BTNL3, Butyrophilin-like protein 3, Homo sapiens [Q6UXE8]

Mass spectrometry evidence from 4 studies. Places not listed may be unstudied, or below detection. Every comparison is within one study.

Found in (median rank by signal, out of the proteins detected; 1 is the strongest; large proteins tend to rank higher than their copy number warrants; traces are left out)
- urine | #1200 of 2100 (2 studies, 1100 to 1200)
- jejunal enterocytes | #3900 of 6200 (1 study)
- intestinal organoid monolayers (Homo sapiens with microbial community) | #4000 of 6300 (1 study)